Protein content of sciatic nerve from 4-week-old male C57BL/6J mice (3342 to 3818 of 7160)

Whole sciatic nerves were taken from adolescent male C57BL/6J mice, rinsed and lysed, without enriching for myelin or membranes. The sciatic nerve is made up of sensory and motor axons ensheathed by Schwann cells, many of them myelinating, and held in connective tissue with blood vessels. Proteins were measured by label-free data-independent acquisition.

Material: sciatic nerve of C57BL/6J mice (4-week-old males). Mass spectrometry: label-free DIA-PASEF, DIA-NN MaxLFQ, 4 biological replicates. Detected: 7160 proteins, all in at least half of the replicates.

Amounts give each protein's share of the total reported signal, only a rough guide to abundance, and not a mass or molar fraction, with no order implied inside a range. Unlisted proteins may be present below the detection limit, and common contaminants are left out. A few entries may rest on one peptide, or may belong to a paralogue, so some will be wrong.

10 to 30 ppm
- ABC-type organic anion transporter ABCA8A (Abca8a/Abca9)
- ATP-binding cassette sub-family D member 1 (Abcd1)
- ATP-binding cassette sub-family D member 2 (Abcd2)
- sn-1-specific diacylglycerol lipase ABHD11 (Abhd11)
- Arf-GAP with coiled-coil, ANK repeat and PH domain-containing protein 2 (Acap2)
- Acetylcholinesterase (Ache)
- Acyl-coenzyme A thioesterase 2, mitochondrial (Acot2)
- Long-chain-fatty-acid--CoA ligase 4 (Acsl4)
- Long-chain-fatty-acid--CoA ligase 5 (Acsl5)
- N-acyl-aromatic-L-amino acid amidohydrolase (carboxylate-forming) (Acy3)
- AarF domain-containing protein kinase 1 (Adck1)
- Adenylate cyclase type 9 (Adcy9)
- ADP-dependent glucokinase (Adpgk)
- Actin filament-associated protein 1 (Afap1)
- Protein argonaute-1 (Ago1/Ago2/Ago3)
- Aminoacyl tRNA synthase complex-interacting multifunctional protein 2 (Aimp2)
- Aldo-keto reductase family 1 member B7 (Akr1b7)
- RAC-alpha serine/threonine-protein kinase (Akt1)
- Proline-rich AKT1 substrate 1 (Akt1s1)
- RAC-beta serine/threonine-protein kinase (Akt2)
- Alpha-ketoglutarate-dependent dioxygenase alkB homolog 3 (Alkbh3)
- Alsin (Als2)
- AMP deaminase 1 (Ampd1)
- AMP deaminase 3 (Ampd3)
- Anaphase-promoting complex subunit 1 (Anapc1)
- Amyloid beta precursor like protein 2 (Aplp2)
- ADP-ribosylation factor GTPase-activating protein 1 (Arfgap1)
- Rho GTPase-activating protein 12 (Arhgap12)
- Rho GTPase-activating protein 44 (Arhgap44)
- Rho GTPase-activating protein 5 (Arhgap5)
- Rho guanine nucleotide exchange factor 40 (Arhgef40)
- ADP-ribosylation factor-like protein 10 (Arl10)
- Armadillo repeat-containing protein 8 (Armc8)
- Damage-control phosphatase ARMT1 (Armt1)
- Arylsulfatase B (Arsb)
- Ankyrin repeat and SOCS box protein 6 (Asb6)
- Asparagine synthetase [glutamine-hydrolyzing] (Asns)
- Arginyl-tRNA--protein transferase 1 (Ate1)
- Ubiquitin-like protein ATG12 (Atg12)
- Autophagy-related protein 16-1 (Atg16l1)
- Lipid droplet-regulating VLDL assembly factor AUP1 (Aup1)
- Tyrosine-protein kinase receptor UFO (Axl/Mertk)
- Beta-1,4-glucuronyltransferase 1 (B4gat1)
- BAG family molecular chaperone regulator 1 (Bag1)
- Bcl-2 homologous antagonist/killer (Bak1)
- BCAS3 microtubule associated cell migration factor (Bcas3)
- Bcl-2-like protein 2 (Bcl2l2)
- Dehydrogenase/reductase SDR family member 6 (Bdh2)
- Beclin-1 (Becn1)
- Protein bicaudal D homolog 1 (Bicd1)
- Protein bicaudal D homolog 2 (Bicd2)
- BCL2/adenovirus E1B 19 kDa protein-interacting protein 3-like (Bnip3l)
- BolA-like protein 1 (Bola1)
- BRCA1-associated protein (Brap)
- Lys-63-specific deubiquitinase BRCC36 (Brcc3)
- Complement C2 (C2)
- Carbonic anhydrase 13 (Ca13)
- Carbonic anhydrase 5B, mitochondrial (Ca5b)
- Guided entry of tail-anchored proteins factor CAMLG (Camlg)
- Caskin-2 (Caskin2)
- Calsequestrin-1 (Casq1)
- Coiled-coil and C2 domain-containing protein 1A (Cc2d1a)
- Coiled-coil domain-containing protein 134 (Ccdc134)
- PAT complex subunit CCDC47 (Ccdc47)
- Coiled-coil domain-containing protein 80 (Ccdc80)
- Coiled-coil domain-containing protein 90B, mitochondrial (Ccdc90b)
- Vacuolar fusion protein CCZ1 homolog (Ccz1)
- Complement decay-accelerating factor, GPI-anchored (Cd55)
- Macrosialin (Cd68)
- Cdc42 effector protein 1 (Cdc42ep1)
- Cerebellar degeneration-related protein 2-like (Cdr2l)
- Ceramide transfer protein (Cert1)
- Acylcarnitine hydrolase (Ces2c)
- Centrin-2 (Cetn2)
- Properdin (Cfp)
- Cingulin-like protein 1 (Cgnl1)
- Chondroadherin-like protein (Chadl)
- Choline/ethanolamine kinase (Chkb)
- Charged multivesicular body protein 7 (Chmp7)
- Chromatin target of PRMT1 protein (Chtop)
- Anamorsin (Ciapin1)
- CDGSH iron-sulfur domain-containing protein 2 (Cisd2)
- Chloride channel CLIC-like protein 1 (Clcc1)
- Chloride channel protein 2 (Clcn2)
- H(+)/Cl(-) exchange transporter 6 (Clcn6)
- Claudin domain-containing protein 1 (Cldnd1)
- N-acylneuraminate cytidylyltransferase (Cmas)
- CKLF-like MARVEL transmembrane domain-containing protein 6 (Cmtm6)
- Protein cornichon homolog 4 (Cnih4)
- Calponin-1 (Cnn1)
- CCR4-NOT transcription complex subunit 1 (Cnot1)
- Protein canopy homolog 3 (Cnpy3)
- Conserved oligomeric Golgi complex subunit 1 (Cog1)
- Conserved oligomeric Golgi complex subunit 4 (Cog4)
- Conserved oligomeric Golgi complex subunit 7 (Cog7)
- Collagen alpha-1(XI) chain (Col11a1)
- COMM domain-containing protein 5 (Commd5)
- COMM domain-containing protein 7 (Commd7)
- Coronin-2A (Coro2a)
- Coronin-2B (Coro2b)
- CREB-regulated transcription coactivator 3 (Crtc3)
- Macrophage colony-stimulating factor 1 receptor (Csf1r)
- C-terminal-binding protein 2 (Ctbp2)
- CTP synthase 2 (Ctps2)
- Dapper homolog 3 (Dact3)
- DDB1- and CUL4-associated factor 7 (Dcaf7)
- Dephospho-CoA kinase domain-containing protein (Dcakd)
- Phospholipase DDHD1 (Ddhd1)
- Ddx58
- Diacylglycerol kinase eta (Dgkh)
- ATP-dependent RNA helicase DHX30 (Dhx30)
- Disco-interacting protein 2 homolog A (Dip2a/Dip2b)
- DnaJ homolog subfamily B member 12 (Dnajb12)
- DnaJ homolog subfamily C member 24 (Dnajc24)
- Protein DOP1B (Dop1b)
- Dr1-associated corepressor (Drap1)
- Dynein light chain Tctex-type 1 (Dynlt1)
- Eukaryotic translation elongation factor 1 epsilon-1 (Eef1e1)
- Selenocysteine-specific elongation factor (Eefsec)
- Protein EFR3 homolog A (Efr3a)
- Etoposide-induced protein 2.4 (Ei24)
- Translation initiation factor eIF2B subunit beta (Eif2b2)
- Eukaryotic translation initiation factor 4 gamma 3 (Eif4g3)
- Elongator complex protein 3 (Elp3)
- ER membrane protein complex subunit 3 (Emc3)
- ER membrane protein complex subunit 6 (Emc6)
- Echinoderm microtubule-associated protein-like 3 (Eml3)
- Endonuclease G, mitochondrial (Endog)
- Ectonucleotide pyrophosphatase/phosphodiesterase family member 1 (Enpp1)
- Eosinophil peroxidase (Epx)
- Erbin (Erbin)
- Endoplasmic reticulum-Golgi intermediate compartment protein 3 (Ergic3)
- Enhancer of rudimentary homolog (Erh)
- Exosome complex exonuclease RRP42 (Exosc7)
- Exosome complex component RRP43 (Exosc8)
- Coagulation factor XIII B chain (F13b)
- Acyl-CoA 6-desaturase (Fads2)
- FERM, ARHGEF and pleckstrin domain-containing protein 2 (Farp2)
- F-box only protein 22 (Fbxo22)
- F-box only protein 7 (Fbxo7)
- NADPH:adrenodoxin oxidoreductase, mitochondrial (Fdxr)
- FHF complex subunit HOOK interacting protein 2A (Fhip2a)
- Peptidyl-prolyl cis-trans isomerase FKBP11 (Fkbp11)
- Peptidyl-prolyl cis-trans isomerase FKBP7 (Fkbp7)
- Protein flightless-1 homolog (Flii)
- FUN14 domain-containing protein 2 (Fundc2)
- RNA-binding protein FXR2 (Fxr2)
- Gamma-aminobutyric acid receptor-associated protein (Gabarap)
- Glutathione hydrolase 7 (Ggt7)
- GTPase IMAP family member 4 (Gimap4)
- PDZ domain-containing protein GIPC1 (Gipc1)
- ARF GTPase-activating protein GIT2 (Git2)
- Glycerol kinase (Gk/Gk2)
- Gliomedin (Gldn)
- Glutaredoxin-related protein 5, mitochondrial (Glrx5)
- Cytokine-like nuclear factor N-PAC (Glyr1)
- Guanine nucleotide-binding protein subunit beta-5 (Gnb5)
- Alanine aminotransferase 2 (Gpt2)
- Glutathione S-transferase Mu 7 (Gstm7)
- Glutathione S-transferase theta-3 (Gstt3)
- GTP-binding protein 1 (Gtpbp1)
- Guanylate cyclase soluble subunit beta-1 (Gucy1b1)
- H2-Ab1
- HBS1-like protein (Hbs1l)
- Holocytochrome c-type synthase (Hccs)
- Hematopoietic lineage cell-specific protein (Hcls1)
- Potassium/sodium hyperpolarization-activated cyclic nucleotide-gated channel 4 (Hcn4)
- Heme oxygenase 2 (Hmox2)
- Heat shock 70 kDa protein 13 (Hspa13)
- Hsp70-binding protein 1 (Hspbp1)
- Intercellular adhesion molecule 1 (Icam1)
- Interferon-activable protein 204 (Ifi204)
- Interferon-induced 35 kDa protein homolog (Ifi35)
- IgLON family member 5 (Iglon5)
- Immunoglobulin superfamily member 3 (Igsf3)
- Interferon regulatory factor 3 (Irf3)
- Immunity-related GTPase family M protein 1 (Irgm1)
- Iron-sulfur cluster assembly 2 homolog, mitochondrial (Isca2)
- Iron-sulfur cluster assembly enzyme ISCU (Iscu)
- Integrin alpha-2 (Itga2)
- Integrin alpha-5 (Itga5)
- Integrin beta-2 (Itgb2)
- Inositol-tetrakisphosphate 1-kinase (Itpk1)
- Inositol 1,4,5-trisphosphate-gated calcium channel ITPR2 (Itpr2/Itpr3)
- Intersectin-2 (Itsn2)
- Immunoglobulin J chain (Jchain)
- Katanin p60 ATPase-containing subunit A-like 1 (Katnal1)
- Kazrin (Kazn)
- Kielin/chordin-like protein (Kcp)
- Kinesin-like protein KIF3C (Kif3c)
- Importin subunit alpha-7 (Kpna6)
- Trans-L-3-hydroxyproline dehydratase (L3hypdh)
- Probable leucine--tRNA ligase, mitochondrial (Lars2)
- LETM1 domain-containing protein 1 (Letmd1)
- Galectin-8 (Lgals8)
- Leucine-rich repeat LGI family member 2 (Lgi2)
- Phospholysine phosphohistidine inorganic pyrophosphate phosphatase (Lhpp)
- LIM and senescent cell antigen-like-containing domain protein 2 (Lims2)
- VIP36-like protein (Lman2l)
- Lipase maturation factor 1 (Lmf1)
- Phosphatidate phosphatase LPIN1 (Lpin1)
- DISP complex protein LRCH3 (Lrch3)
- Leucine-rich repeat-containing protein 1 (Lrrc1/Scrib)
- U6 snRNA-associated Sm-like protein LSm2 (Lsm2)
- U6 snRNA-associated Sm-like protein LSm6 (Lsm6)
- Ly-6/neurotoxin-like protein 1 (Lynx1)
- Lysophospholipase-like protein 1 (Lyplal1)
- Mitotic spindle assembly checkpoint protein MAD2A (Mad2l1)
- Membrane-associated guanylate kinase, WW and PDZ domain-containing protein 3 (Magi3)
- Protein MAL2 (Mal2)
- Endoplasmic reticulum mannosyl-oligosaccharide 1,2-alpha-mannosidase (Man1b1)
- Alpha-mannosidase 2 (Man2a1)
- Dual specificity mitogen-activated protein kinase kinase 7 (Map2k7)
- E3 ubiquitin-protein ligase MARCHF5 (Marchf5)
- Myoglobin (Mb)
- Methyl-CpG-binding domain protein 2 (Mbd2)
- Membrane-bound glycerophospholipid O-acyltransferase 2 (Mboat2)
- Membrane-bound acylglycerophosphatidylinositol O-acyltransferase MBOAT7 (Mboat7)
- Calcium uniporter protein, mitochondrial (Mcu)
- MTOR-associated protein MEAK7 (Meak7)
- Enoyl-[acyl-carrier-protein] reductase, mitochondrial (Mecr)
- Multiple epidermal growth factor-like domains protein 9 (Megf9)
- Protein MEMO1 (Memo1)
- Methionine aminopeptidase 2 (Metap2)
- Microfibril-associated glycoprotein 4 (Mfap4)
- Mitofusin-2 (Mfn2)
- Major facilitator superfamily domain-containing protein 10 (Mfsd10)
- MOB kinase activator 3B (Mob3b)
- Protein MON2 homolog (Mon2)
- Motile sperm domain-containing protein 2 (Mospd2)
- Large ribosomal subunit protein mL40 (Mrpl40)
- Ribosome-recycling factor, mitochondrial (Mrrf)
- Protein misato homolog 1 (Msto1)
- Serine/threonine-protein kinase mTOR (Mtor)
- Exosome RNA helicase MTR4 (Mtrex)
- Major urinary protein 3 (Mup3)
- Myosin light chain 3 (Myl3)
- Unconventional myosin-XV (Myo15a)
- Unconventional myosin-IXb (Myo9b)
- N-alpha-acetyltransferase 10 (Naa10)
- N-alpha-acetyltransferase 50 (Naa50)
- N-acylethanolamine-hydrolyzing acid amidase (Naaa)
- NAD kinase 2, mitochondrial (Nadk2)
- Neural cell adhesion molecule 2 (Ncam2)
- NCK-interacting protein with SH3 domain (Nckipsd)
- Nuclear receptor coactivator 7 (Ncoa7)
- NADH dehydrogenase [ubiquinone] 1 alpha subcomplex subunit 11 (Ndufa11)
- NADH dehydrogenase [ubiquinone] 1 alpha subcomplex assembly factor 4 (Ndufaf4)
- NADH dehydrogenase [ubiquinone] iron-sulfur protein 5 (Ndufs5)
- Ubiquitin-like protein NEDD8 (Nedd8)
- NF-kappa-B inhibitor alpha (Nfkbia)
- Peptide-N(4)-(N-acetyl-beta-glucosaminyl)asparagine amidase (Ngly1)
- Nucleolar and coiled-body phosphoprotein 1 (Nolc1)
- Nostrin (Nostrin)
- Glucocorticoid receptor (Nr3c1)
- Nuclear receptor-binding protein (Nrbp1)
- Neuropilin-1 (Nrp1)
- RNA cytosine C(5)-methyltransferase NSUN2 (Nsun2)
- Cytosolic 5'-nucleotidase 3A (Nt5c3a)
- 7-methylguanosine phosphate-specific 5'-nucleotidase (Nt5c3b)
- Neurotrimin (Ntm)
- NEDD8 ultimate buster 1 (Nub1)
- NAD(P)H pyrophosphatase NUDT13, mitochondrial (Nudt13)
- U8 snoRNA-decapping enzyme (Nudt16)
- Tudor-interacting repair regulator protein (Nudt16l1)
- Nucleoside diphosphate-linked moiety X motif 6 (Nudt6)
- Nuclear pore complex protein Nup107 (Nup107)
- Nuclear pore complex protein Nup133 (Nup133)
- Nuclear pore complex protein Nup160 (Nup160)
- Nuclear pore complex protein Nup214 (Nup214)
- Nuclear pore complex protein Nup88 (Nup88)
- Opioid growth factor receptor (Ogfr)
- Olfactomedin-like protein 3 (Olfml3)
- Oxysterol-binding protein-related protein 8 (Osbpl8)
- Oxysterol-binding protein-related protein 9 (Osbpl9)
- P2X purinoceptor 4 (P2rx4)
- Serine/threonine-protein kinase PAK 3 (Pak3)
- Palm2
- Paralemmin-3 (Palm3)
- Peptidyl-glycine alpha-amidating monooxygenase (Pam)
- 4'-phosphopantetheine phosphatase (Pank4)
- Papilin (Papln)
- Protein mono-ADP-ribosyltransferase PARP4 (Parp4)
- Choline-phosphate cytidylyltransferase B (Pcyt1b)
- 2',5'-phosphodiesterase 12 (Pde12)
- [Pyruvate dehydrogenase (acetyl-transferring)] kinase isozyme 1, mitochondrial (Pdk1)
- [Pyruvate dehydrogenase [acetyl-transferring]]-phosphatase 1, mitochondrial (Pdp1)
- 3-phosphoinositide-dependent protein kinase 1 (Pdpk1)
- Pyruvate dehydrogenase phosphatase regulatory subunit, mitochondrial (Pdpr)
- Sister chromatid cohesion protein PDS5 homolog B (Pds5b)
- Platelet endothelial cell adhesion molecule (Pecam1)
- Peroxisomal membrane protein PEX14 (Pex14)
- Serine/threonine-protein phosphatase PGAM5, mitochondrial (Pgam5)
- Phosphatidylinositol 4-kinase type 2-alpha (Pi4k2a)
- Phosphatidylinositol 3-kinase catalytic subunit type 3 (Pik3c3)
- Phosphoinositide 3-kinase regulatory subunit 4 (Pik3r4)
- Serine/threonine-protein kinase N2 (Pkn2)
- 1-phosphatidylinositol 4,5-bisphosphate phosphodiesterase delta-3 (Plcd3)
- Pleckstrin homology domain-containing family D member 1 (Plekhd1)
- Phospholipid scramblase 1 (Plscr1)
- Bifunctional polynucleotide phosphatase/kinase (Pnkp)
- Calcium-independent phospholipase A2-gamma (Pnpla8)
- GDP-fucose protein O-fucosyltransferase 2 (Pofut2)
- DNA-directed RNA polymerases I and III subunit RPAC1 (Polr1c)
- DNA-directed RNA polymerase II subunit RPB1 (Polr2a)
- DNA-directed RNA polymerase II subunit RPB2 (Polr2b)
- DNA-directed RNA polymerases I, II, and III subunit RPABC1 (Polr2e)
- Protein O-linked-mannose beta-1,4-N-acetylglucosaminyltransferase 2 (Pomgnt2)
- Serum paraoxonase/lactonase 3 (Pon3)
- Serine/threonine-protein phosphatase with EF-hands 1 (Ppef1)
- Peptidyl-prolyl cis-trans isomerase E (Ppie)
- E3 ubiquitin-protein ligase PPP1R11 (Ppp1r11)
- Protein phosphatase 1 regulatory subunit 21 (Ppp1r21)
- Serine/threonine-protein phosphatase 6 regulatory subunit 1 (Ppp6r1)
- Guanine nucleotide-exchange factor SEC12 (Preb)
- Prolyl-tRNA synthetase associated domain-containing protein 1 (Prorsd1)
- Pre-mRNA-processing factor 40 homolog A (Prpf40a)
- Protein PRRC2A (Prrc2a)
- Protein PRRC2C (Prrc2c)
- Proteasome activator complex subunit 4 (Psme4)
- Prostaglandin E synthase (Ptges)
- Prostaglandin E synthase 2 (Ptges2)
- Phosphatidylglycerophosphatase and protein-tyrosine phosphatase 1 (Ptpmt1)
- Tyrosine-protein phosphatase non-receptor type 1 (Ptpn1)
- Tyrosine-protein phosphatase non-receptor type 13 (Ptpn13)
- Tyrosine-protein phosphatase non-receptor type 9 (Ptpn9)
- Receptor-type tyrosine-protein phosphatase delta (Ptprd/Ptprf)
- 6-pyruvoyl tetrahydrobiopterin synthase (Pts)
- Transcriptional regulator QRICH1 (Qrich1)
- Ras-related protein Rab-31 (Rab31)
- Ras-related protein Rab-39A (Rab39a/Rab39b)
- Rab3 GTPase-activating protein non-catalytic subunit (Rab3gap2)
- Rab-like protein 6 (Rabl6)
- Ras-related C3 botulinum toxin substrate 2 (Rac2)
- RalA-binding protein 1 (Ralbp1)
- RNA-binding protein 25 (Rbm25)
- Calcipressin-1 (Rcan1)
- Reversion-inducing cysteine-rich protein with Kazal motifs (Reck)
- Receptor expression-enhancing protein 1 (Reep1)
- Receptor expression-enhancing protein 2 (Reep2)
- Receptor expression-enhancing protein 6 (Reep6)
- N-acylglucosamine 2-epimerase (Renbp)
- RalBP1-associated Eps domain-containing protein 1 (Reps1/Reps2)
- Ral guanine nucleotide dissociation stimulator-like 2 (Rgl2)
- Regulator of G-protein signaling 6 (Rgs6/Rgs7)
- RAD50-interacting protein 1 (Rint1)
- Receptor-interacting serine/threonine-protein kinase 1 (Ripk1)
- E3 ubiquitin-protein ligase RNF126 (Rnf126)
- Replication protein A 70 kDa DNA-binding subunit (Rpa1)
- Regulation of nuclear pre-mRNA domain-containing protein 1B (Rprd1b)
- Ribosomal protein S6 kinase alpha-5 (Rps6ka5)
- Ribonucleoside-diphosphate reductase subunit M2 B (Rrm2b)
- NAD(P)H oxidoreductase RTN4IP1, mitochondrial (Rtn4ip1)
- RWD domain-containing protein 4 (Rwdd4)
- Sterile alpha motif domain-containing protein 9-like (Samd9l)
- Histone deacetylase complex subunit SAP18 (Sap18)
- Spliceosome associated factor 3, U4/U6 recycling protein (Sart3)
- Secretory carrier-associated membrane protein 1 (Scamp1)
- Scavenger receptor class B member 1 (Scarb1)
- Protein SCO1 homolog, mitochondrial (Sco1)
- Protein sidekick-1 (Sdk1)
- Thioredoxin reductase-like selenoprotein T (Selenot)
- Septin-4 (Septin4)
- SEC14 domain and spectrin repeat-containing protein 1 (Sestd1)
- Actin-histidine N-methyltransferase (Setd3)
- Leucine-rich repeat protein SHOC-2 (Shoc2)
- Paired amphipathic helix protein Sin3a (Sin3a)
- SLAIN motif-containing protein 2 (Slain2)
- Solute carrier family 12 member 9 (Slc12a9)
- Sodium-dependent phosphate transporter 2 (Slc20a2)
- Mitochondrial nicotinamide adenine dinucleotide transporter SLC25A51 (Slc25a51)
- Equilibrative nucleoside transporter 1 (Slc29a1)
- Zinc transporter 7 (Slc30a7)
- Proton-coupled zinc antiporter SLC30A9, mitochondrial (Slc30a9)
- Solute carrier family 38 member 10 (Slc38a10)
- Solute carrier family 41 member 1 (Slc41a1/Slc41a3)
- Anion exchange protein 2 (Slc4a2)
- Solute carrier organic anion transporter family member 2A1 (Slco2a1)
- SAFB-like transcription modulator (Sltm)
- SWI/SNF complex subunit SMARCC1 (Smarcc1/Smarcc2)
- SWI/SNF-related matrix-associated actin-dependent regulator of chromatin subfamily D member 1 (Smarcd1)
- SWI/SNF-related matrix-associated actin-dependent regulator of chromatin subfamily D member 2 (Smarcd2)
- Syntaphilin (Snph)
- Small nuclear ribonucleoprotein-associated protein B (Snrpb/Snrpn)
- SNW domain-containing protein 1 (Snw1)
- Sorting nexin-17 (Snx17)
- Spastin (Spast)
- Cytospin-B (Specc1)
- Cytospin-A (Specc1l)
- SPRY domain-containing protein 4 (Spryd4)
- SPRY domain-containing protein 7 (Spryd7)
- Signal recognition particle 14 kDa protein (Srp14)
- Signal recognition particle receptor subunit alpha (Srpra)
- Sushi-repeat-containing protein SRPX (Srpx)
- Cohesin subunit SA-2 (Stag2)
- StAR-related lipid transfer protein 13 (Stard13)
- STARD3 N-terminal-like protein (Stard3nl)
- StAR-related lipid transfer protein 5 (Stard5)
- Signal transducer and activator of transcription 5B (Stat5b)
- Starch-binding domain-containing protein 1 (Stbd1)
- Serine/threonine-protein kinase 25 (Stk25/Stk26)
- Serine/threonine-protein kinase 4 (Stk4)
- Receptor for retinol uptake STRA6 (Stra6)
- Syntaxin-17 (Stx17)
- Syntaxin-18 (Stx18)
- Syntaxin-8 (Stx8)
- Syntaxin-binding protein 2 (Stxbp2)
- Syntaxin-binding protein 5 (Stxbp5)
- SUN domain-containing protein 1 (Sun1)
- FACT complex subunit SPT16 (Supt16h)
- Surfeit locus protein 1 (Surf1)
- Supervillin (Svil)
- Synapsin-2 (Syn2)
- Synaptojanin-2-binding protein (Synj2bp)
- Transforming acidic coiled-coil-containing protein 2 (Tacc2)
- Tapasin (Tapbp)
- TBC1 domain family member 13 (Tbc1d13)
- TBC1 domain family member 5 (Tbc1d5)
- TBC1 domain family member 9 (Tbc1d9/Tbc1d9b)
- Tubulin-specific chaperone E (Tbce)
- Thromboxane A2 receptor (Tbxa2r)
- Transcobalamin-2 (Tcn2)
- Treacle protein (Tcof1)
- Testis-expressed protein 2 (Tex2)
- Thyroid hormone-inducible hepatic protein (Thrsp)
- THUMP domain-containing protein 1 (Thumpd1)
- tRNA (guanine(6)-N(2))-methyltransferase THUMP3 (Thumpd3)
- Fructose-2,6-bisphosphatase TIGAR (Tigar)
- Metalloproteinase inhibitor 2 (Timp2)
- TLC domain-containing protein 3A (Tlcd3a)
- Transmembrane protein 106B (Tmem106b)
- Transmembrane protein 11, mitochondrial (Tmem11)
- Protein kish-A (Tmem167a)
- Transmembrane protein 229A (Tmem229a)
- Transmembrane protein 230 (Tmem230)
- Mechanosensitive cation channel TMEM63B (Tmem63b)
- Transmembrane protein 87A (Tmem87a)
- Protein O-mannosyl-transferase TMTC3 (Tmtc3)
- Tubulin polymerization-promoting protein (Tppp)
- TNF receptor-associated factor 3 (Traf3)
- TSC22 domain family protein 4 (Tsc22d4)
- Tubulin gamma-1 chain (Tubg1)
- Gamma-tubulin complex component 3 (Tubgcp3)
- Thioredoxin reductase 2, mitochondrial (Txnrd2)
- U2 snRNP-associated SURP motif-containing protein (U2surp)
- Ubiquitin-associated and SH3 domain-containing protein B (Ubash3b)
- NEDD8-conjugating enzyme UBE2F (Ube2f)
- Ubiquitin-conjugating enzyme E2 H (Ube2h)
- E3 ubiquitin-protein ligase UBR1 (Ubr1)
- UBX domain-containing protein 6 (Ubxn6)
- Uridine-cytidine kinase 1 (Uck1)
- Uridine-cytidine kinase-like 1 (Uckl1)
- Ubiquitin-conjugating enzyme E2 variant 3 (Uevld)
- Protein unc-45 homolog A (Unc45a)
- Uracil phosphoribosyltransferase homolog (Uprt)
- Vesicle transport protein USE1 (Use1)
- Ubiquitin carboxyl-terminal hydrolase 24 (Usp24)
- Ubiquitin carboxyl-terminal hydrolase 4 (Usp4)
- Deubiquitinating protein VCPIP1 (Vcpip1)
- Vitrin (Vit)
- Intermembrane lipid transfer protein VPS13A (Vps13a)
- Vacuolar protein sorting-associated protein 26C (Vps26c)
- Tryptophan--tRNA ligase, mitochondrial (Wars2)
- WASH complex subunit 2 (Washc2)
- WASH complex subunit 4 (Washc4)
- WD repeat-containing protein 11 (Wdr11)
- Wdr61
- Exportin-4 (Xpo4)
- Exportin-5 (Xpo5)
- Exportin-T (Xpot)
- X-ray repair cross-complementing protein 5 (Xrcc5)
- Xyloside xylosyltransferase 1 (Xxylt1)
- Palmitoyltransferase ZDHHC17 (Zdhhc17)
- Zinc finger protein-like 1 (Zfpl1)
- Zinc finger RNA-binding protein (Zfr)
- DBIRD complex subunit ZNF326 (Znf326)
- Zinc finger Ran-binding domain-containing protein 2 (Zranb2)